ZNF205 (Transcriptional repressor RHIT) in Homo sapiens

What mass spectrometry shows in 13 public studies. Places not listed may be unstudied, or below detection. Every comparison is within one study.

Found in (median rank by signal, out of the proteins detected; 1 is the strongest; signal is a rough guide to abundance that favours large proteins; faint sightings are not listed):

* Huh7 cells (Homo sapiens with Dengue virus): no. 740 of 1800 (1 study)
* Huh7 cells (Homo sapiens with Zika virus): no. 960 of 1800 (1 study)
* Huh7 cells (Homo sapiens with Poliovirus): no. 1000 of 1800 (1 study)
* prostate cancer cells: no. 6200 of 9600 (1 study)
* Merkel cell carcinoma xenograft tumor (Homo sapiens with Mus musculus): no. 6900 of 11000 (1 study)

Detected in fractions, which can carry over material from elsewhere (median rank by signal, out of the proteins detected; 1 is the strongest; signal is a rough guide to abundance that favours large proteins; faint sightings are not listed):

* MIA PaCa-2 cells, culture medium: no. 710 of 2500 (1 study)

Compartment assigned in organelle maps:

* nucleus: NCI-H1975 cells, NCI-H2009 cells, NCI-H727 cells

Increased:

* human HEK293T cells | MG132 vs DMSO in cysteine-free medium | 1.6× (n=4)

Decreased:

* human HCT116 cells with auxin-inducible degron-tagged UPF1 | auxin-induced UPF1 depletion (15 h) vs DMSO | 1.7× (n=5)
* human HCT116 cells with auxin-inducible degron-tagged UPF1 | auxin-induced UPF1 depletion (18 h) vs DMSO | 1.7× (n=5)
* induced hepatocytes differentiated from human iPSCs in culture vs human induced pluripotent stem cells | induced hepatocytes vs iPSCs, both control | quantified only in iPSC control (n=5)

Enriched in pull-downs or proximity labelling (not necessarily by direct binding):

* anti-IGF2BP3 or control IgG immunoprecipitates from human HCT116 cells | anti-IGF2BP3 pull-down vs control IgG, DMSO vehicle | quantified only in IGF2BP3 DMSO (n=3)
* anti-IGF2BP3 or control IgG immunoprecipitates from human HCT116 cells | anti-IGF2BP3 pull-down vs control IgG, tunicamycin | quantified only in IGF2BP3 tunicamycin (n=3)
* anti-IGF2BP3 or control IgG immunoprecipitates from human HCT116 cells | anti-IGF2BP3 pull-down with RNase wash vs control IgG, DMSO vehicle | quantified only in IGF2BP3 DMSO RNase (n=3)
* anti-FLAG pull-downs from human HEK293T cells | FLAG-SCRIB pull-down vs control pull-down | quantified only in SCRIB bait (n=9)
* streptavidin pull-downs of biotinylated proteins from human HEK293T cells expressing miniTurbo fusions | MAFG miniTurbo pull-down (DMSO) vs NLS-miniTurbo control | quantified only in MAFG DMSO (n=2)

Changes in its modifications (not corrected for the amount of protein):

* S292 phosphorylation (O95201): human cardiac myocytes (HCM) in culture | 10% serum (10 min) vs untreated | 11× lower (n=4)
* S292 phosphorylation (O95201): human OVCAR5 ovarian cancer cells | cisplatin for 24 h vs untreated, V5 control cells | 1.6× lower (n=4)
* S94 phosphorylation (O95201): human HaCaT cells | 10% serum (10 min) vs untreated | 3.4× higher (n=4)
* S94 phosphorylation (O95201): human ML-1 cells | 10% serum (10 min) vs untreated | 13× higher (n=4)